Title: Proteome of post-mortem control brain tissue from adult humans (formalin-fixed, paraffin-embedded) (rows 1–201 of 2621)

Archived brain tissue taken at autopsy from adults without a brain tumour was formalin-fixed and paraffin-embedded. It served as the non-tumour comparison for glioblastoma tissue from the same biobank. Proteins were extracted from the blocks, digested with trypsin and quantified by data-independent acquisition mass spectrometry. The brain region sampled is not stated.

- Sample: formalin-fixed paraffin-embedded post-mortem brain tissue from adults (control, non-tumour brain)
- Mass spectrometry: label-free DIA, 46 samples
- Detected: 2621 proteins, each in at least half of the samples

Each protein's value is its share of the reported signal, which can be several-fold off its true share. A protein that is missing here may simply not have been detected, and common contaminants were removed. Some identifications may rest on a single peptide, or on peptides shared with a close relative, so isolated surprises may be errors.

gene,protein name,amount (ppm),found in
MBP,Myelin basic protein,62000,46/46
GFAP,Glial fibrillary acidic protein,61000,46/46
CNP,"2',3'-cyclic-nucleotide 3'-phosphodiesterase",28000,46/46
PLP1,Myelin proteolipid protein,28000,46/46
SYNM,Synemin,25000,46/46
HBA1,Hemoglobin subunit alpha,22000,46/46
GAPDH,Glyceraldehyde-3-phosphate dehydrogenase,20000,46/46
NEFL,Neurofilament light polypeptide,18000,46/46
DPYSL2,Dihydropyrimidinase-related protein 2,18000,46/46
NEFM,Neurofilament medium polypeptide,14000,46/46
TUBB2A,Tubulin beta-2A chain,13000,46/46
ENO2,Gamma-enolase,13000,46/46
H4C1,Histone H4,12000,46/46
HBB,Hemoglobin subunit beta,12000,46/46
TUBB4A,Tubulin beta-4A chain,11000,46/46
PKM,Pyruvate kinase PKM,11000,46/46
NEFH,Neurofilament heavy polypeptide,9300,46/46
ALDOA,Fructose-bisphosphate aldolase A,9100,46/46
ATP5F1A,"ATP synthase F(1) complex subunit alpha, mitochondrial",8700,46/46
TUBB,Tubulin beta chain,8400,46/46
STXBP1,Syntaxin-binding protein 1,8300,46/46
TUBB4B,Tubulin beta-4B chain,7500,46/46
INA,Alpha-internexin,7300,46/46
VCAN,Versican core protein,7000,46/46
CKB,Creatine kinase B-type,6800,46/46
MOG,Myelin-oligodendrocyte glycoprotein,6800,46/46
TUBA4A,Tubulin alpha-4A chain,6800,46/46
CAMK2A,Calcium/calmodulin-dependent protein kinase type II subunit alpha,6700,46/46
ATP1B1,Sodium/potassium-transporting ATPase subunit beta-1,6300,46/46
TPI1,Triosephosphate isomerase,5800,46/46
ALDOC,Fructose-bisphosphate aldolase C,5700,46/46
ATP5F1B,"ATP synthase F(1) complex subunit beta, mitochondrial",5700,46/46
YWHAZ,14-3-3 protein zeta/delta,5300,46/46
FTH1,Ferritin heavy chain,5300,46/46
GNAO1,Guanine nucleotide-binding protein G(o) subunit alpha,5200,46/46
HSPA8,Heat shock cognate 71 kDa protein,4700,46/46
PRDX1,Peroxiredoxin-1,4700,46/46
ALB,Albumin,4400,46/46
ATP1A1,Sodium/potassium-transporting ATPase subunit alpha-1,4400,46/46
CRYAB,Alpha-crystallin B chain,4300,46/46
GNB1,Guanine nucleotide-binding protein G(I)/G(S)/G(T) subunit beta-1,4300,46/46
TPPP,Tubulin polymerization-promoting protein,4100,46/46
MT-CO2,Cytochrome c oxidase subunit 2,4000,46/46
YWHAG,14-3-3 protein gamma,4000,46/46
SPTBN1,"Spectrin beta chain, non-erythrocytic 1",3800,46/46
MDH2,"Malate dehydrogenase, mitochondrial",3800,46/46
MDH1,"Malate dehydrogenase, cytoplasmic",3700,46/46
BASP1,Brain acid soluble protein 1,3600,46/46
TUBB3,Tubulin beta-3 chain,3600,46/46
GOT1,"Aspartate aminotransferase, cytoplasmic",3600,46/46
ATP1A3,Sodium/potassium-transporting ATPase subunit alpha-3,3500,46/46
H3-7,Histone H3-7,3300,46/46
LDHB,L-lactate dehydrogenase B chain,3300,46/46
SOD1,Superoxide dismutase [Cu-Zn],3300,46/46
SLC25A3,Solute carrier family 25 member 3,3200,46/46
PEBP1,Phosphatidylethanolamine-binding protein 1,3100,46/46
LDHA,L-lactate dehydrogenase A chain,3100,46/46
PRPH,Peripherin,3000,46/46
ENO1,Alpha-enolase,3000,46/46
SYN1,Synapsin-1,2900,46/46
SPTAN1,"Spectrin alpha chain, non-erythrocytic 1",2900,46/46
MAG,Myelin-associated glycoprotein,2800,46/46
MAPT,Microtubule-associated protein tau,2800,46/46
CNTN1,Contactin-1,2800,46/46
PCMT1,Protein-L-isoaspartate(D-aspartate) O-methyltransferase,2700,46/46
TNR,Tenascin-R,2700,46/46
ATP1A2,Sodium/potassium-transporting ATPase subunit alpha-2,2600,46/46
PRDX2,Peroxiredoxin-2,2600,46/46
ATP6V1A,V-type proton ATPase catalytic subunit A,2600,46/46
YWHAE,14-3-3 protein epsilon,2500,46/46
HAPLN2,Hyaluronan and proteoglycan link protein 2,2300,46/46
HSPD1,"60 kDa heat shock protein, mitochondrial",2200,46/46
GDI1,Rab GDP dissociation inhibitor alpha,2100,46/46
RTN4,Reticulon-4,2100,46/46
COL1A1,Collagen alpha-1(I) chain,2100,46/46
QDPR,Dihydropteridine reductase,2100,46/46
CKMT1A,"Creatine kinase U-type, mitochondrial",2100,46/46
YWHAH,14-3-3 protein eta,2100,46/46
IGSF8,Immunoglobulin superfamily member 8,2100,46/46
VIM,Vimentin,2000,46/46
SNAP25,Synaptosomal-associated protein 25,2000,46/46
COX5A,"Cytochrome c oxidase subunit 5A, mitochondrial",1900,46/46
STX1B,Syntaxin-1B,1900,46/46
PPP3CA,Protein phosphatase 3 catalytic subunit alpha,1900,46/46
HSPA12A,Heat shock 70 kDa protein 12A,1900,46/46
ANXA5,Annexin A5,1800,46/46
YWHAB,14-3-3 protein beta/alpha,1800,46/46
PRDX5,"Peroxiredoxin-5, mitochondrial",1800,46/46
GOT2,"Aspartate aminotransferase, mitochondrial",1800,46/46
CBR1,Carbonyl reductase [NADPH] 1,1800,46/46
UCHL1,Ubiquitin carboxyl-terminal hydrolase isozyme L1,1700,46/46
PRDX6,Peroxiredoxin-6,1700,46/46
NSF,Vesicle-fusing ATPase,1700,46/46
CLTC,Clathrin heavy chain 1,1700,46/46
DYNC1H1,Cytoplasmic dynein 1 heavy chain 1,1700,46/46
GPI,Glucose-6-phosphate isomerase,1700,46/46
MAP1B,Microtubule-associated protein 1B,1700,46/46
GSN,Gelsolin,1700,46/46
PPIA,Peptidyl-prolyl cis-trans isomerase A,1700,46/46
ACO2,"Aconitate hydratase, mitochondrial",1600,46/46
CNDP2,Cytosolic non-specific dipeptidase,1600,46/46
OMG,Oligodendrocyte-myelin glycoprotein,1600,46/46
UQCRC1,"Cytochrome b-c1 complex subunit 1, mitochondrial",1600,46/46
ATP5F1D,"ATP synthase F(1) complex subunit delta, mitochondrial",1600,46/46
MAP2,Microtubule-associated protein 2,1500,46/46
MIF,Macrophage migration inhibitory factor,1500,46/46
HBD,Hemoglobin subunit delta,1500,46/46
ATP6V1B2,"V-type proton ATPase subunit B, brain isoform",1500,46/46
MAPK1,Mitogen-activated protein kinase 1,1500,46/46
MAP6,Microtubule-associated protein 6,1500,46/46
FABP3,"Fatty acid-binding protein, heart",1400,45/46
SH3BGRL3,SH3 domain-binding glutamic acid-rich-like protein 3,1400,46/46
NRGN,Neurogranin,1400,43/46
NFASC,Neurofascin,1400,46/46
HSP90AA1,Heat shock protein HSP 90-alpha,1400,46/46
NIPSNAP2,Protein NipSnap homolog 2,1400,46/46
YWHAQ,14-3-3 protein theta,1400,46/46
HK1,Hexokinase-1,1400,46/46
PADI2,Protein-arginine deiminase type-2,1400,46/46
CA2,Carbonic anhydrase 2,1400,46/46
BCAN,Brevican core protein,1400,46/46
PFN2,Profilin-2,1400,46/46
GPM6A,Neuronal membrane glycoprotein M6-a,1400,46/46
DDAH1,"N(G),N(G)-dimethylarginine dimethylaminohydrolase 1",1300,46/46
PCSK1N,ProSAAS,1300,46/46
NCAM1,Neural cell adhesion molecule 1,1300,46/46
ALDH7A1,Alpha-aminoadipic semialdehyde dehydrogenase,1300,46/46
PGK1,Phosphoglycerate kinase 1,1200,46/46
TUFM,"Elongation factor Tu, mitochondrial",1200,46/46
S100B,Protein S100-B,1200,46/46
PDHA1,"Pyruvate dehydrogenase E1 component subunit alpha, somatic form, mitochondrial",1200,46/46
CLTA,Clathrin light chain A,1200,46/46
ATP5PO,"ATP synthase peripheral stalk subunit OSCP, mitochondrial",1100,46/46
DNM1,Dynamin-1,1100,46/46
SRI,Sorcin,1100,46/46
FSCN1,Fascin,1100,46/46
NCAN,Neurocan core protein,1100,46/46
SNCB,Beta-synuclein,1100,46/46
SIRT2,NAD-dependent protein deacetylase sirtuin-2,1100,46/46
PTPRZ1,Receptor-type tyrosine-protein phosphatase zeta,1100,46/46
CEND1,Cell cycle exit and neuronal differentiation protein 1,1100,46/46
HINT1,Adenosine 5'-monophosphoramidase HINT1,1100,46/46
ZNF268,Zinc finger protein 268,1000,34/46
PRRT2,Proline-rich transmembrane protein 2,1000,46/46
NCOR1,Nuclear receptor corepressor 1,1000,45/46
COX6B1,Cytochrome c oxidase subunit 6B1,970,46/46
GNB2,Guanine nucleotide-binding protein G(I)/G(S)/G(T) subunit beta-2,970,46/46
STMN1,Stathmin,960,46/46
COPG2,Coatomer subunit gamma-2,950,46/46
GNAI1,Guanine nucleotide-binding protein G(i) subunit alpha-1,940,46/46
PHGDH,D-3-phosphoglycerate dehydrogenase,940,46/46
DPYSL3,Dihydropyrimidinase-related protein 3,940,46/46
SYNGR3,Synaptogyrin-3,940,45/46
SYP,Synaptophysin,940,46/46
ERMN,Ermin,940,46/46
SEPTIN7,Septin-7,930,46/46
NDUFS1,"NADH-ubiquinone oxidoreductase 75 kDa subunit, mitochondrial",930,46/46
PDIA3,Protein disulfide-isomerase A3,930,46/46
PSAP,Prosaposin,920,46/46
ANXA6,Annexin A6,920,46/46
TKT,Transketolase,920,46/46
BSG,Basigin,920,46/46
NHERF1,Na(+)/H(+) exchange regulatory cofactor NHE-RF1,910,46/46
IDH2,"Isocitrate dehydrogenase [NADP], mitochondrial",910,46/46
STX1A,Syntaxin-1A,910,40/46
HSPA9,"Stress-70 protein, mitochondrial",890,46/46
COL1A2,Collagen alpha-2(I) chain,890,46/46
GSTO1,Glutathione S-transferase omega-1,890,46/46
TUBB2B,Tubulin beta-2B chain,870,46/46
CLTB,Clathrin light chain B,860,46/46
HSPA2,Heat shock-related 70 kDa protein 2,860,46/46
EPB41L3,Band 4.1-like protein 3,820,46/46
MAP1A,Microtubule-associated protein 1A,810,46/46
VDAC1,Non-selective voltage-gated ion channel VDAC1,810,46/46
CRYM,Ketimine reductase mu-crystallin,810,46/46
SYN2,Synapsin-2,800,46/46
ATP6V1E1,V-type proton ATPase subunit E 1,790,46/46
HSPA5,Endoplasmic reticulum chaperone BiP,780,46/46
ALDH2,"Aldehyde dehydrogenase, mitochondrial",780,46/46
PACSIN1,Protein kinase C and casein kinase substrate in neurons protein 1,770,46/46
BIN1,Myc box-dependent-interacting protein 1,770,46/46
PARK7,Parkinson disease protein 7,770,46/46
PALM,Paralemmin-1,770,46/46
ATP6V0A1,V-type proton ATPase 116 kDa subunit a 1,770,46/46
PAK1,Serine/threonine-protein kinase PAK 1,770,46/46
SNCG,Gamma-synuclein,760,46/46
CS,"Citrate synthase, mitochondrial",760,46/46
PLEC,Plectin,750,46/46
CADM4,Cell adhesion molecule 4,740,46/46
HNRNPA2B1,Heterogeneous nuclear ribonucleoproteins A2/B1,730,46/46
HSPE1,"10 kDa heat shock protein, mitochondrial",720,46/46
ACOT7,Cytosolic acyl coenzyme A thioester hydrolase,720,46/46
CNTN2,Contactin-2,710,46/46
RAB6B,Ras-related protein Rab-6B,700,46/46
STIP1,Stress-induced-phosphoprotein 1,700,46/46
TMSB4X,Thymosin beta-4,700,46/46
PHB1,Prohibitin 1,680,46/46
ARHGDIA,Rho GDP-dissociation inhibitor 1,680,46/46
ALDH6A1,"Methylmalonate-semialdehyde/malonate-semialdehyde dehydrogenase [acylating], mitochondrial",680,46/46
BLTP3A,Bridge-like lipid transfer protein family member 3A,670,45/46
DLD,"Dihydrolipoyl dehydrogenase, mitochondrial",670,46/46

Values are shares of the total protein signal, not absolute amounts. Myelin proteins (myelin basic protein, proteolipid protein PLP1 and CNP) and the astrocyte filament GFAP lead the list. Neurofilament subunits and alpha-internexin are also among the more abundant proteins, which points to substantial white matter and glial content. Haemoglobin alpha and beta chains rank high, which is consistent with residual blood in the tissue, and albumin is also detected. The neuronal glycolytic enzyme gamma-enolase and CaMKII alpha show that neuronal material is also present.